Neurospora crassa NCU06261 (uracil phosphoribosyltransferase) [Q7SB52]

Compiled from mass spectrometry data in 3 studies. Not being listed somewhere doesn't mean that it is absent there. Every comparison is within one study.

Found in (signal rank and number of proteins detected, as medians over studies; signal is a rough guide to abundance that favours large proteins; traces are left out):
conidia	no. 2000 of 3600 (1 study)
cultured cells	no. 2000 of 3200 (2 studies, 1900 to 2000)
mycelium	no. 2200 of 3600 (1 study)